**Homo sapiens Protocadherin beta-8 (PCDHB8)**

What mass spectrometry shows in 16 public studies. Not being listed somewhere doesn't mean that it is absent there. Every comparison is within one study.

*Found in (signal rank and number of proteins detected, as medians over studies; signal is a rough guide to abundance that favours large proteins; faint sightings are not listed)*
* TT cells | no. 2500 of 8100 (1 study)
* COR-L24 cells | no. 3400 of 8500 (1 study)
* K029A cells | no. 3600 of 6300 (1 study)
* Ishikawa cells | no. 4400 of 6800 (1 study)
* iPSC-derived cardiomyocytes | no. 5800 of 11000 (1 study)
* T47D cells | no. 4600 of 6900 (1 study)
* MCF-7 cells | no. 5000 of 7800 (1 study)
* Huh7 cells | no. 5100 of 7400 (1 study)

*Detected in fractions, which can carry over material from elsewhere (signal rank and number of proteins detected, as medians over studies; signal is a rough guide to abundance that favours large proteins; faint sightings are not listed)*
* neuroblastoma xenograft, plasma membrane | no. 760 of 4400 (1 study)

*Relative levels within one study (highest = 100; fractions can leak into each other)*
* central nervous system cancer cell lines 100, soft tissue cancer cell lines 83, autonomic ganglia cancer cell lines 79, prostate cancer cell lines 74, down to haematopoietic and lymphoid cancer cell lines 20
* MCF7 cells 100, HCC1937 cells 66, LCC2 cells 64, HCC70 cells 51, down to SK-BR-3 cells 18
* T47D cells 100, HCC38 cells 39, MCF7 cells 38, CAL-51 cells 28, down to SUM149PT cells 8
* TT cells 100, COR-L24 cells 63, KYSE-270 cells 4
* fractions of MDA-MB-231 cells: blebbisomes 100, small extracellular vesicles 52, motile vesicles 35, large extracellular vesicles 16

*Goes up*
* early-stage non-small cell lung cancer tumours; large cell neuroendocrine carcinoma vs adenocarcinoma: 2.7x (n=10)
* laser-microdissected cells from formalin-fixed prostate tissue of a patient with signet ring cell carcinoma; signet ring carcinoma cells vs non-cancerous epithelial cells: quantified only in signet ring cells (n=3)

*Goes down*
* human HFFF-TERT fibroblasts; vaccinia virus 12 h vs 18 h mock: 2.3x (n=3)
* human HFFF-TERT fibroblasts; vaccinia virus 18 h vs 18 h mock: 2.6x (n=3)
* human HFFF-TERT fibroblasts, cell-surface glycoprotein enrichment; vaccinia virus infection (18 h) vs mock: 2.4x (n=2)

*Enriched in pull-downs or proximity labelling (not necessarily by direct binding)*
* anti-FLAG pull-downs from human Huh7 cells expressing FLAG-tagged dengue virus envelope protein; wild-type envelope pull-down vs control pull-down: 31x (n=3)
* anti-FLAG pull-downs from human Huh7 cells expressing FLAG-tagged dengue virus envelope protein; E273T envelope pull-down vs control pull-down: 33x (n=3)